## SAUSA300_0373 – Uncharacterized protein, Staphylococcus aureus

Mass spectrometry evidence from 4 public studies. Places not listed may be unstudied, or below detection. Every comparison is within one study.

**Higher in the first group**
- Staphylococcus aureus USA300 LAC wild-type cells grown in TSB; 500 µM 2,2-dipyridyl (6 h) vs untreated: 3× (n=3)

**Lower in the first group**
- Staphylococcus aureus USA300 Lac (JE2) cells; 6 µM L15 (5 h) vs DMSO: 13× (n=4)
- cells of Staphylococcus aureus USA300 LAC grown in TSB; 16 h vs 3 h of growth: 1.5× (n=4)
- Staphylococcus aureus JE2 (MRSA) cultures grown on agar; growth on bovine serum vs growth on BHI: 9.6× (n=5)
- Staphylococcus aureus JE2 (MRSA) cultures grown on agar; growth in milk vs growth on BHI: 770× (n=5)
- Staphylococcus aureus JE2 (MRSA) cultures grown on agar; growth in milk vs growth on bovine serum: 74× (n=5)